== sey1, Protein sey1, Neurospora crassa [Q9P5X6] ==

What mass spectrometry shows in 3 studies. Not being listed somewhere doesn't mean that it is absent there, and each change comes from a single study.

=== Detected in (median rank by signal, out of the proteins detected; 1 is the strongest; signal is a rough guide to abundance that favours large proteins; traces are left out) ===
• mycelium	no. 220 of 3600 (1 study)
• conidia	no. 630 of 3600 (1 study)
• cultured cells	no. 610 of 3200 (2 studies, 460 to 760)